Title: ARID3A – AT-rich interactive domain-containing protein 3A, Homo sapiens [Q99856]

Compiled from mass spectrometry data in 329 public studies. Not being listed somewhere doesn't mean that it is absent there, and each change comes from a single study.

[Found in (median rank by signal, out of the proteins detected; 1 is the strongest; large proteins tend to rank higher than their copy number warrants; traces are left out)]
• ACH-3P cells — no. 250 of 2600 (1 study)
• Huh7 cells (Homo sapiens with MERS coronavirus) — no. 420 of 6900 (1 study)
• embryo — no. 230 of 1200 (1 study)
• H460 cells — no. 630 of 6500 (1 study)
• trophoblast stem cells — no. 610 of 5200 (2 studies, 560 to 650)
• kidney organoids — no. 560 of 3500 (1 study)
• Huh7 cells (Homo sapiens with SARS coronavirus) — no. 770 of 6500 (1 study)
• Huh7 cells — no. 870 of 6900 (11 studies, middle half 560 to 1000)
• Huh-7 Lunet cells — no. 630 of 2700 (1 study)
• maternal-fetal contact region — no. 450 of 1200 (1 study)
• Hep3B2.1-7 cells — no. 1100 of 6600 (1 study)
• BeWo b30 cells — no. 870 of 4000 (1 study)
• NCI-H929 cells — no. 1300 of 8500 (1 study)
• hESC-derived organoids — no. 1200 of 7200 (1 study)
• iPSC-derived cardiac cells — no. 1300 of 6800 (1 study)
• placenta barrier model — no. 1300 of 7000 (1 study)
• HepG2 cells — no. 1300 of 6200 (19 studies, middle half 1100 to 1800)
• pancreatic duct-like organoids — no. 1200 of 5200 (2 studies, 1200 to 1300)
• 293T cells — no. 1500 of 7600 (1 study)
• 293T cells (Homo sapiens with Severe acute respiratory syndrome coronavirus 2) — no. 1500 of 7600 (1 study)
• lentoid bodies — no. 1700 of 8700 (1 study)
• OCI-AML2 cells — no. 1300 of 5200 (2 studies, 1000 to 1600)
• Caco-2 cells (Homo sapiens with Severe acute respiratory syndrome coronavirus 2) — no. 1300 of 5100 (4 studies, 800 to 1600)
• Caco-2 cells — no. 1300 of 4900 (6 studies, 620 to 3000)
• naive pluripotent stem cells — no. 1200 of 4300 (1 study)
• Huh7 cells (Homo sapiens with Severe acute respiratory syndrome coronavirus 2) — no. 1500 of 5900 (2 studies, 600 to 2300)
• neural stem cells — no. 1800 of 8400 (2 studies, 1300 to 2200)
• iPSC-derived myoblasts — no. 1500 of 5700 (1 study)
• KBM-7 cells — no. 1700 of 7500 (1 study)
• OCI-AML5 cells — no. 1500 of 5900 (1 study)
• SKM-1 cells — no. 1500 of 6000 (1 study)
• SIG-M5 cells — no. 1500 of 5800 (1 study)
• embryoid bodies — no. 1700 of 7200 (1 study)
• lymphoma cell lines — no. 2000 of 9100 (1 study)
• HepAD38 cells — no. 1400 of 4400 (1 study)
• MV4-11 cells — no. 1700 of 6300 (6 studies, 620 to 4600)
• Mono-Mac-6 cells — no. 1700 of 6000 (1 study)
• K562 cells — no. 1700 of 6100 (21 studies, middle half 1400 to 2000)
• induced hepatocytes — no. 1700 of 5900 (1 study)
• embryonic stem cells — no. 1900 of 7200 (5 studies, 1100 to 3000)
• MM6 cells — no. 1800 of 5900 (1 study)
• PLB-985 cells — no. 1800 of 5900 (1 study)
• T2 cells — no. 1600 of 4700 (1 study)
• HL-60 cells — no. 1800 of 5700 (3 studies, 1300 to 2800)
• VL-17A cells — no. 1800 of 6100 (1 study)
• PL-21 cells — no. 1800 of 5700 (1 study)
• iPSC-derived cardiomyocyte differentiation culture — no. 1600 of 4400 (1 study)
• A2780 cells — no. 2100 of 7300 (3 studies, 1600 to 2900)
• C3A cells — no. 1500 of 3400 (1 study)
• iPSC-derived dopaminergic neurons — no. 2300 of 8800 (1 study)
• iPSC-derived cardiomyocytes — no. 2000 of 6200 (5 studies, 670 to 3700)
• trophectoderm-like cells — no. 2400 of 8600 (1 study)
• NCI-H1568 cells — no. 2200 of 7200 (1 study)
• EOL-1 cells — no. 2000 of 5900 (1 study)
• induced pluripotent stem cells — no. 2300 of 7700 (14 studies, middle half 2100 to 2700)
• LP-1 cells — no. 2400 of 8100 (1 study)
• RC-K8 cells — no. 2400 of 7800 (1 study)
• HMy2.C1R cells — no. 2400 of 7700 (1 study)
• JJN-3 cells — no. 2500 of 8400 (1 study)
• cancer cell lines — no. 2400 of 7300 (1 study)
• induced neurons — no. 2300 of 6700 (4 studies, 2000 to 4800)
• THP-1 cells — no. 2200 of 6000 (11 studies, middle half 1500 to 2400)
• ML-2 cells — no. 2200 of 5800 (1 study)
• Kasumi-1 cells — no. 2000 of 4500 (3 studies, 1800 to 3000)
• AMO-1 cells — no. 1900 of 3900 (2 studies, 1600 to 2100)
• U937 cells — no. 2300 of 5800 (5 studies, 930 to 2900)
• neural progenitor cells — no. 2600 of 7500 (2 studies, 1800 to 3400)
• Calu-3 cells — no. 2600 of 7400 (1 study)
• colorectal cancer organoids — no. 2400 of 6200 (1 study)
• Calu-3 cells (Homo sapiens with Severe acute respiratory syndrome coronavirus 2) — no. 2600 of 7400 (1 study)
• NB4 cells — no. 2400 of 6000 (1 study)
• NBL-S cells — no. 2000 of 3900 (1 study)
• blood neutrophils — no. 2000 of 4000 (6 studies, 1100 to 2300)
• pancreatic β-like cell spheroids — no. 1600 of 2400 (1 study)
• stem cell-derived islets — no. 2200 of 4700 (1 study)
• OPM-2 cells — no. 2900 of 8100 (1 study)
• SK-N-BE(2) cells — no. 2800 of 7600 (1 study)
• THP-1 macrophages — no. 2400 of 5500 (4 studies, 1900 to 3100)
• U1 cells (Homo sapiens with Human immunodeficiency virus 1) — no. 2600 of 6400 (1 study)
• bone marrow plasma cells — no. 2500 of 5900 (1 study)
• neutrophils — no. 1800 of 2800 (3 studies, 1200 to 1900)
• low-density neutrophils — no. 1900 of 3200 (1 study)
• choroid plexus organoids — no. 2600 of 6300 (1 study)
• iPS cells — no. 2100 of 3800 (4 studies, 1800 to 5600)
• AML cells — no. 2600 of 6200 (2 studies, 1200 to 4100)
• ALL-SIL cells — no. 1900 of 3300 (1 study)
• stem cell-derived cerebral organoids — no. 2500 of 5600 (1 study)
• ChiPS4 cells — no. 2100 of 3900 (1 study)
• Flp-In T-REx 293 cells — no. 3200 of 8300 (1 study)
• THP-1 macrophages (Homo sapiens with Vaccinia virus) — no. 3000 of 7200 (1 study)
• H9 embryonic stem cells — no. 2400 of 4600 (1 study)
• NT2 cells — no. 2800 of 6100 (2 studies, 920 to 4700)
• KMS-34 cells — no. 2500 of 4700 (1 study)
• Huh7 xenograft tumor (Homo sapiens with Mus musculus) — no. 2400 of 4400 (1 study)
• iPSC-derived midbrain progenitor cells — no. 3000 of 6700 (1 study)
• iPSC-derived neurons — no. 3100 of 6900 (5 studies, 1100 to 4600)
• IGROV1 cells — no. 2700 of 5200 (1 study)
• microglia — no. 3200 of 7200 (1 study)
• MM.1S cells — no. 3100 of 6800 (5 studies, 3100 to 3500)
• cardiac organoids — no. 2700 of 5100 (2 studies, 2400 to 3000)
• cultured cancer cells — no. 3500 of 8300 (1 study)
• NT2-D1 cells — no. 2700 of 4800 (1 study)
• NALM-6 cells — no. 3600 of 8100 (1 study)
• SD-1 cells — no. 3000 of 5700 (1 study)
• LS1034 cells — no. 3600 of 7900 (1 study)
• HEK293T cells — no. 3300 of 6700 (20 studies, middle half 2600 to 4300)
• iPSC-derived macrophages — no. 3000 of 5300 (3 studies, 1900 to 5600)
• OCI-AML3 cells — no. 2700 of 4300 (3 studies, 2000 to 2800)
• LPS141 cells — no. 3400 of 6600 (1 study)
• QBI-293 cells — no. 3500 of 7000 (1 study)
• gastric cancer cell lines — no. 3600 of 7500 (1 study)
• peripheral blood AML blasts — no. 3100 of 5500 (1 study)
• acute myeloid leukemia cells — no. 2800 of 4300 (1 study)
• MOLM-13 cells — no. 3700 of 7600 (2 studies, 2100 to 5300)
• RKO cells — no. 3600 of 7300 (1 study)
• THP-1 cells (Homo sapiens with Semliki Forest virus) — no. 3000 of 4900 (1 study)
• colorectal tumor — no. 3900 of 8000 (2 studies, 1700 to 6000)
• pluripotent stem cells — no. 3300 of 5600 (1 study)
• peripheral blood leukemia cells — no. 3300 of 5500 (1 study)
• HAP1 cells — no. 3800 of 7100 (9 studies, middle half 3600 to 5000)
• Ramos cells — no. 3700 of 6600 (3 studies, 900 to 4000)
• JeKo-1 cells — no. 3400 of 5500 (1 study)
• HEK293 Flp-In cells — no. 4200 of 8400 (1 study)
• cerebral organoids — no. 3400 of 5400 (3 studies, 2200 to 3500)
• SW620 cells — no. 4100 of 7200 (2 studies, 4000 to 4100)
• iPSC-derived microglia — no. 4000 of 6700 (2 studies, 3600 to 4300)
• AGS cells — no. 3600 of 5300 (3 studies, 3400 to 5300)
• HEK293 cells — no. 4300 of 7200 (19 studies, middle half 3300 to 4700)
• DLD-1 cells — no. 4600 of 8100 (2 studies, 3600 to 5500)
• CD34+ hematopoietic stem/progenitor cells — no. 4200 of 7000 (1 study)
• K029A cells — no. 4100 of 6600 (1 study)
• iPSC-derived endothelial cells — no. 4200 of 6700 (1 study)
• Jurkat cells — no. 4500 of 7500 (7 studies, 2900 to 6400)
• MCF7 cells — no. 4300 of 6800 (4 studies, 2600 to 4600)
• peripheral blood mononuclear cells — no. 4100 of 5900 (1 study)
• monocyte-derived macrophages — no. 4000 of 5800 (1 study)
• cholangiocytes — no. 4600 of 7500 (1 study)
• HEL92.1.7 cells — no. 4100 of 5800 (1 study)
• SW480 cells — no. 4700 of 7900 (5 studies, 2200 to 5500)
• SEM cells — no. 4800 of 8100 (1 study)
• Merkel cell carcinoma xenograft tumor (Homo sapiens with Mus musculus) — no. 5500 of 11000 (1 study)
• A549 cells (Homo sapiens with Influenza A virus) — no. 5100 of 8800 (2 studies, 4500 to 5600)
• SH-SY5Y cells — no. 5000 of 8200 (4 studies, 2700 to 6200)
• U2OS cells — no. 5000 of 8300 (2 studies, 4900 to 5200)
• leukemic stem/progenitor cells — no. 4900 of 7800 (1 study)
• GP2d cells — no. 4600 of 6700 (1 study)
• HFFF-TERT fibroblasts (Homo sapiens with Human betaherpesvirus 5) — no. 5100 of 7800 (1 study)
• HT-29 cells — no. 5000 of 7500 (1 study)
• foreskin fibroblasts — no. 4900 of 7200 (1 study)
• HCT116 cells — no. 5800 of 9700 (2 studies, 4600 to 6900)
• mesenchymal stem cells — no. 5100 of 7500 (1 study)
• Flp-In 293 cells — no. 5200 of 7700 (1 study)
• A549 cells — no. 5500 of 8600 (2 studies, 4700 to 6300)
• PANC-1 cells — no. 5600 of 8400 (1 study)
• IMR-90 cells — no. 5700 of 8500 (1 study)
• prostate cancer cells — no. 6100 of 9600 (1 study)
• mobilized peripheral blood CD34+ cells — no. 5800 of 8300 (1 study)
• PSN1 cells — no. 6100 of 8900 (1 study)
• NCI-H660 cells — no. 6400 of 9500 (1 study)
• 1321N1 cells — no. 7100 of 11000 (1 study)
• SK-MEL-28 cells — no. 7200 of 11000 (1 study)
• LS180 cells — no. 7400 of 11000 (1 study)

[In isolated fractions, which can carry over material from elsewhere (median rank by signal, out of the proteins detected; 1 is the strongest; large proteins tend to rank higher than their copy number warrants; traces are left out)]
• HT-1197 cells, amyloid fraction — no. 260 of 1500 (1 study)
• MOLM-13 cells, mitochondria — no. 480 of 2100 (1 study)
• Huh7 cells, cytoplasm — no. 900 of 5700 (1 study)
• Huh7 cells, nucleus — no. 960 of 4200 (1 study)
• naive pluripotent stem cells, chromatin — no. 1300 of 5600 (1 study)
• HEK293 cells, chromatin — no. 1200 of 4500 (1 study)
• K562 cells, NP-40-soluble fraction — no. 1400 of 5400 (1 study)
• HEK293F cells, nucleus — no. 1500 of 5100 (1 study)

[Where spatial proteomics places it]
• nucleosol — HCC827 cells, MCF7 cells, NCI-H322 cells
• nucleus — NCI-H1975 cells, NCI-H2009 cells, HEK293 cells

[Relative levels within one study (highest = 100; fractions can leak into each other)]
• liver cancer cell lines 100, haematopoietic and lymphoid cancer cell lines 92, soft tissue cancer cell lines 54, esophagus cancer cell lines 34, down to central nervous system cancer cell lines 9
• CAL-51 cells 100, MCF7 cells 27, HCC1419 cells 24, HCC1143 cells 23, down to HCC38 cells 12
• SUM185PE cells 100, MDA-MB-453 cells 21, HCC1937 cells 20, HCC2157 cells 20, down to MDA-MB-231 cells 16
• embryoid bodies 100, induced pluripotent stem cells 74, foreskin fibroblasts 22
• induced pluripotent stem cells 100, RKO cells 28, HT-29 cells 18
• embryoid bodies 100, embryonic stem cells 74, foreskin fibroblasts 46
• embryoid bodies 100, embryonic stem cells 49, foreskin fibroblasts 28
• SKM-1 cells 100, OCI-AML5 cells 98, SIG-M5 cells 96, OCI-AML2 cells 94, down to SET-2 cells 3
• TANOUE cells 100, ALL-SIL cells 93, CCRF-SB cells 87, COG-LL-356h cells 75, down to COG-LL-319h cells 14
• Caco-2 cells membranes 100
• Huh7 cells 100, Hep3B cells 67, HepG2 cells 65, HuH-6 cells 20, down to PH5CH hepatocytes 1
• K562 cells 100, MCF7 cells 16, Jurkat cells 13, LPS141 cells 9, down to SK-MEL-2 cells 4
• Huh7 cells 100, Hep3B cells 67, HepG2 cells 65, Huh-6 cells 20, down to PH5CH-LTm cells 1
• A2780 cells 100, IGROV1 cells 50
• fractions of neural stem cells: nucleus 100, whole 25, cytosol 7
• K562 cells 100, NOMO-1 cells 92, MOLM-16 cells 17

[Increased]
• human A375 melanoma cells | riboflavin-deficient vs 1 µM riboflavin medium, 144 h | 1.6× (n=5)
• primary B cells isolated from human peripheral blood and cultured | EBV infection (4 days) vs uninfected | 2.3× (n=3)
• primary B cells isolated from human peripheral blood and cultured | EBV infection (7 days) vs uninfected | 2.5× (n=3)
• primary B cells isolated from human peripheral blood and cultured | EBV infection (14 days) vs uninfected | 3.3× (n=3)
• primary B cells isolated from human peripheral blood and cultured | EBV infection (28 days) vs uninfected | 4× (n=3)
• cerebral organoids (35-40 days in vitro) differentiated from human induced pluripotent stem cells | schizophrenia patient-derived vs healthy control-derived | 1.4× (n=8)
• embryoid bodies differentiated from human hi12 iPSCs vs human hi12 induced pluripotent stem cells | embryoid bodies vs iPSCs | 1.3× (n=3)
• embryoid bodies differentiated from human H9 embryonic stem cells vs human H9 embryonic stem cells | embryoid body differentiation vs undifferentiated stem cells | 1.3× (n=3)
• embryoid bodies differentiated from human HS980 embryonic stem cells vs human HS980 embryonic stem cells | embryoid body differentiation vs undifferentiated stem cells | 2× (n=3)
• human HEK293 Flp-In T-REx cells with tetracycline-induced KRAS-APEX2 fusion | KRAS G12D vs wild-type KRAS expression | 1.7× (n=3)
• human HEK293T cells | chronic heat stress 39 °C for 4 days vs 37 °C, Hsp90β knockout | 1.5× (n=3)
• proliferative early-passage human IMR90 lung fibroblasts | hydrogen peroxide (2 h, lysed 24 h later) vs untreated | 1.6× (n=3)
• H9 human embryonic stem cells differentiating into induced neurons by NGN2 induction | day 1 vs day 0 of neuronal differentiation | 1.3× (n=2)
• H9 human embryonic stem cells differentiating into induced neurons by NGN2 induction | day 2 vs day 0 of neuronal differentiation | 2.1× (n=2)
• H9 human embryonic stem cells differentiating into induced neurons by NGN2 induction | day 4 vs day 0 of neuronal differentiation | 3.1× (n=2)
• H9 human embryonic stem cells differentiating into induced neurons by NGN2 induction | day 6 vs day 0 of neuronal differentiation | 2.5× (n=2); this study has 3 more such comparisons
• human iPSC-derived NGN2-induced glial-free excitatory neurons (igNeurons) differentiated from iPSCs | 9 days of differentiation vs undifferentiated iPSCs | 2.5× (n=3)
• human induced pluripotent stem cells 201B7 vs human dermal fibroblasts HDF1388 in culture | iPSC 201B7 vs parental dermal fibroblasts | quantified only in iPSC (n=3)
• human induced pluripotent stem cells differentiated into keratinocytes in culture | day 17 of differentiation vs day 0 | 1.6× (n=5)
• human KOLF2.1J iPSCs differentiated into neurons in culture | day 3 of neuronal differentiation vs undifferentiated iPSCs | 1.8× (n=5)
• human NGN3-inducible iPSC-derived neurons (NGN3m line) differentiated in culture | day 3 vs day 0 of doxycycline-induced NGN3 differentiation | 4.5× (n=3)
• human NGN3-inducible iPSC-derived neurons (NGN3m line) differentiated in culture | day 5 vs day 0 of doxycycline-induced NGN3 differentiation | 1.7× (n=3)
• human Ff-I01 iPSCs differentiated into hepatocyte-like cells in 2D culture | day 4 of differentiation vs day 0 iPSCs | 2.1× (n=2)
• human Ff-I01 iPSCs differentiated into hepatocyte-like cells in 2D culture | day 13 of differentiation vs day 0 iPSCs | 1.4× (n=3)
• human LUHMES cells differentiated towards neurons in culture | day 15 of differentiation vs day 0, wild type | 1.5× (n=3)
• early-stage non-small cell lung cancer tumours | squamous cell carcinoma vs adenocarcinoma | 1.3× (n=32)
• human OCI-Ly18 diffuse large B cell lymphoma cells | DOT1L inhibitor plus EZH2 inhibitor vs DMSO | 1.6× (n=4)
• human OCI-Ly8 diffuse large B cell lymphoma cells | DOT1L inhibitor plus EZH2 inhibitor vs DMSO | 1.9× (n=4)
• human PaTu-8902 pancreatic cancer cells | 500 nM brequinar (7 days) vs DMSO | 1.8× (n=3)
• human PaTu-8902 pancreatic cancer cells | 5 uM brequinar (7 days) vs DMSO | 2.1× (n=3)
• human SEM B-cell acute lymphoblastic leukemia cells carrying an auxin-inducible degron on CTCF | CTCF degradation by IAA (24 h) vs untreated | 1.3× (n=3)
• human SEM B-cell acute lymphoblastic leukemia cells carrying an auxin-inducible degron on CTCF | CTCF degradation by IAA (48 h) vs untreated | 1.4× (n=3)
• in vitro differentiated human SGBS adipocytes | 10 µM TBBPS vs DMSO (8 days) | 1.7× (n=4)
• human SW1222 colorectal cancer cells | hypoxia vs normoxia, both at pH 6.4 | 2.4× (n=3)
• human SW620 colorectal adenocarcinoma cells vs human SW480 colorectal adenocarcinoma cells | SW620 vs SW480 cells | 1.5× (n=3)

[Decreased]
• 10-week cortical organoids differentiated from human induced pluripotent stem cells vs human induced pluripotent stem cells (UCLiOO017-A-1 line) | cortical organoids (IDMA medium) vs undifferentiated iPSCs | quantified only in iPSC (n=3)
• human neural stem cells differentiated in culture for 14 days vs human neural stem cells in culture | 14 days of differentiation (PBS) vs undifferentiated | 2.4× (n=3)
• human Flp-In T-REx HEK293 cells inducibly expressing V5-FLAG-tagged GCase or empty vector | E326K GCase overexpression vs empty vector | 1.4× (n=2)
• human Flp-In T-REx HEK293 cells inducibly expressing V5-FLAG-tagged GCase or empty vector | L444P GCase overexpression vs empty vector | 1.4× (n=2)
• human HEK293T cells | CerS6-Flag transfection vs empty vector | 1.9× (n=4)
• human HEK293T cells | cysteine-free medium vs complete medium (24 h) | 2× (n=4)
• human HEK293T cells | MG132 vs DMSO in complete medium | 1.6× (n=4)
• human HEK293T cells | MG132 vs DMSO in cysteine-free medium | 1.6× (n=4)
• human induced pluripotent stem cells undergoing hepatogenic differentiation | day 20 of HC3X differentiation vs day 0 undifferentiated | 1.5× (n=4)
• human hiPSC-derived Ngn2-induced neurons vs human hiPSCs | Ngn2-induced neurons (18 days) vs hiPSCs | 3.1× (n=2)
• human iPSC-derived NGN2-induced glial-free excitatory neurons (igNeurons) differentiated from iPSCs | day 40 neurons vs undifferentiated iPSCs | quantified only in iPSC day 0 (n=3)
• human iPSC-derived cardiomyocytes | day 60 vs day 5 of maturation, wild type | 4.3× (n=3)
• human iPSC-derived cardiomyocytes | day 60 vs day 5 of maturation, cTnC D65A mutant | 28× (n=3)
• human induced pluripotent stem cells differentiated into keratinocytes in culture | passage 0 vs day 17 of differentiation | 1.7× (n=5)
• human KOLF2.1J iPSCs differentiated into neurons in culture | day 21 of neuronal differentiation vs undifferentiated iPSCs | 1.5× (n=5)
• human KOLF2.1J iPSCs differentiated into neurons in culture | day 28 of neuronal differentiation vs undifferentiated iPSCs | 5× (n=5)
• human NGN3-inducible iPSC-derived neurons (NGN3m line) differentiated in culture | day 5 vs day 3 of doxycycline-induced NGN3 differentiation | 2.6× (n=3)
• human K029A melanoma cells | chronic BRAF-inhibitor resistant vs parental, both DMSO-treated | 1.9× (n=3)
• NP-40-soluble proteins of human K562 cells | heat shock (0 h recovery) vs mock shock | 2.4× (n=3)
• NP-40-soluble proteins of human K562 cells | heat shock (1 h recovery) vs mock shock | 1.8× (n=3)
• NP-40-soluble proteins of human K562 cells | heat shock (2 h recovery) vs mock shock | 1.6× (n=3)
• NP-40-soluble proteins of human K562 cells | heat shock (3 h recovery) vs mock shock | 1.7× (n=3)
• human K562 chronic myeloid leukemia cells and their imatinib-resistant derivative ImR | imatinib-resistant ImR vs parental K562, both drug-free | 1.6× (n=4)
• human OMM2.5 uveal melanoma cells expressing Cas9 with a doxycycline-inducible CDS2 sgRNA | doxycycline-induced CDS2 knockout vs DMSO vehicle | 1.4× (n=3)
• PMA-differentiated human THP-1 macrophages vs human THP-1 cells | PMA-differentiated M0 macrophages vs undifferentiated THP-1 monocytes | 2.9× (n=3)

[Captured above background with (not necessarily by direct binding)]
• streptavidin pull-downs of biotinylated proteins from human AD-293 cells transiently expressing BirA* fusions, grown with biotin | BirA*-TLK2 pull-down vs BirA* alone | 3× (n=9)
• BirA fusion streptavidin pull-downs from human CTV-1 cells | PU.1-BirA vs NLS-BirA | 3.7× (n=3)
• BirA fusion streptavidin pull-downs from human CTV-1 cells | PU.1 ΔQ-BirA vs NLS-BirA | 2.4× (n=3)
• BioID streptavidin pull-downs of BirA*-GR from human Flp-In T-REx 293 cells vs streptavidin pull-downs of BirA* control from human Flp-In T-REx 293 cells | BirA*-GR pull-down vs BirA* alone, both with dexamethasone | 8.5× (n=2)
• streptavidin pull-downs of biotinylated proteins from human HAP1 cells | TurboID-PARP7 pull-down vs parental cells without TurboID | quantified only in TurboID-PARP7 (n=3)
• streptavidin pull-downs from human HEK293 cells | tLT330-BirA*Flag pull-down vs BirA*Flag alone | 4× (n=3)
• pull-downs from the nuclear fraction of DSP-crosslinked human HEK293-F cells | anti-CCT3 IP vs mock IgG IP, nuclear fraction | quantified only in nucleus CCT3 (n=4)
• streptavidin pull-downs of biotinylated proteins from human HEK293T cells | N-terminal BirA-PAX3-FOXO1 proximity labelling vs BirA alone | 6× (n=4)
• streptavidin pull-downs of biotinylated proteins from human HEK293T cells | C-terminal BirA-PAX3-FOXO1 proximity labelling vs BirA alone | 8.2× (n=4)
• streptavidin pull-downs from human HEK293T (Flp-In T-REx 293) cells with tetracycline-induced expression of the biotin ligase BirA*, grown with biotin | PSMA4-BirA* pull-down vs BirA* alone | 3.4× (n=4)
• streptavidin pull-downs of biotinylated proteins from human HEK293T cells expressing miniTurbo fusions | MAFG miniTurbo pull-down (DMSO) vs NLS-miniTurbo control | quantified only in MAFG DMSO (n=2)
• anti-FLAG pull-downs from nuclear extract of human induced pluripotent stem cells | MBD3-3xFLAG pull-down vs untagged control pull-down | quantified only in MBD3-FLAG (n=3)
• RIME pull-downs from human MCF-7 cells | ERα pull-down vs IgG, both DMSO-treated | quantified only in ER DMSO (n=4)
• RIME pull-downs from human MCF-7 cells | ERα pull-down vs IgG, both dTRIM24-treated | quantified only in ER dTRIM24 (n=4)
• RIME pull-downs from human MCF7 cells | anti-ER pull-down vs rabbit IgG, both DMSO-treated | quantified only in ER DMSO (n=4)
• RIME pull-downs from human MCF7 cells | anti-ER pull-down vs rabbit IgG, both Nutlin-treated | quantified only in ER Nutlin (n=4)
• neutravidin pull-downs of biotinylated proteins from human NB4 cells expressing BirA ligase | C/EBPα p42-BirA vs BirA alone | 19× (n=8)
• neutravidin pull-downs of biotinylated proteins from human NB4 cells expressing BirA ligase | C/EBPα p30-BirA vs BirA alone | 8.8× (n=4)

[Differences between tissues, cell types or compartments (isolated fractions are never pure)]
• Homo sapiens | fibroblasts vs iPSCs | 3.4× lower (n=3)
• Homo sapiens | foreskin fibroblasts vs H9 embryonic stem cells | 1.6× lower (n=3)
• Homo sapiens | foreskin fibroblasts vs HS980 embryonic stem cells | 1.7× lower (n=3)
• Homo sapiens HEK293F cells | nuclear fraction vs cytoplasmic fraction | 4.9× higher (n=4)
• Homo sapiens | HepG2 cells vs PH5CH hepatocytes | 180× higher (n=3)
• Homo sapiens | HT-29 cells vs iPSCs | 5.3× lower (n=3)
• Homo sapiens | Huh-7 Lunet hepatoma cells vs HEK293 cells | quantified only in Huh-7 Lunet (n=4)
• Homo sapiens | HUVECs vs iPSCs | quantified only in iPSC (n=3)
• Homo sapiens | hiPS cells vs HEK293 cells, both carrying inducible KRAB-dCas9 | 5× higher (n=3)
• Homo sapiens iPSC-derived cortical neurons | neurites vs somata, wild-type ZNF804A | 1.9× lower (n=5)
• human neural stem cells | nucleus vs whole cell input | 3.6× higher (n=4)
• human neural stem cells | nucleus vs cytosol | 10× higher (n=4)
• Homo sapiens | RKO cells vs iPSCs | 3.5× lower (n=3)

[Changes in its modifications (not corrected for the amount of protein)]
• K291 acetylation (Q99856): human HAP1 cells | HDAC3 knockout with catalytically inactive HDAC3 vs wild type | 1.7× higher (n=3)
• K461 acetylation (Q99856): human HAP1 cells | HDAC3 knockout with catalytically inactive HDAC3 vs wild type | 1.9× higher (n=3)
• S101 phosphorylation (Q99856): human MM.1S multiple myeloma cells | z-VAD-FMK added to carfilzomib vs carfilzomib alone | 2.1× lower (n=3)
• S119 phosphorylation (Q99856): differentiated human SGBS adipocytes at day 12 | 2 µM rosiglitazone vs solvent control | 3.7× higher (n=4)
• S119 phosphorylation (Q99856): differentiated human SGBS adipocytes at day 12 vs human SGBS preadipocytes | differentiated adipocytes (solvent) vs preadipocytes | 2.2× lower (n=4)
• S119 phosphorylation (Q99856): human pluripotent stem cells differentiating into cerebral organoids | 4 days vs 0 min of differentiation | 1.4× higher (n=4)
• S353 phosphorylation (Q99856): human cardiac myocytes (HCM) in culture | 10% serum (10 min) vs untreated | 1.9× higher (n=4)
• S353 phosphorylation (Q99856): human DLD-1 cells | 10% serum (10 min) vs untreated | 2.2× higher (n=4)
• S353 phosphorylation (Q99856): human hepatocellular carcinoma cells, phosphopeptide-enriched | glucagon vs vehicle | 6.1× higher (n=4)
• S353 phosphorylation (Q99856): human MIA PaCa-2 cells | 10% serum (10 min) vs untreated | 2× higher (n=4)
• S362 phosphorylation (Q99856): human BT-474 cells | 10% serum (10 min) vs untreated | 1.7× lower (n=4)
• S362 phosphorylation (Q99856): human cardiac myocytes (HCM) in culture | 10% serum (10 min) vs untreated | 3.5× lower (n=4)
• S362 phosphorylation (Q99856): human DLD-1 cells | 10% serum (10 min) vs untreated | 1.6× lower (n=4)
• S372 phosphorylation (Q99856): human BT-474 cells | 10% serum (10 min) vs untreated | 2.1× higher (n=4)
• S372 phosphorylation (Q99856): human DLD-1 cells | 10% serum (10 min) vs untreated | 3.1× higher (n=4)
• S77 phosphorylation (Q99856): human A549-ACE2 cells | SARS-CoV-2 infection (24 h) vs mock | 1.6× lower (n=3)
• S77 phosphorylation (Q99856): human SW837 colorectal cancer cells | MRTX1257 (72 h) vs DMSO | 1.4× higher (n=4)
• S77 and/or S81 and/or S88 phosphorylation (Q99856): differentiated human SGBS adipocytes at day 12 | 2 µM rosiglitazone vs solvent control | quantified only in rosiglitazone (n=4)
• S81 phosphorylation (Q99856): human A549-ACE2 cells | SARS-CoV-2 infection (24 h) vs mock | 1.5× lower (n=3)
• S81 phosphorylation (Q99856): FACS-sorted erythroid cells from in vitro differentiation of human CD34+ hematopoietic stem and progenitor cells | orthochromatic stage vs polychromatophilic stage | 2.1× higher (n=4)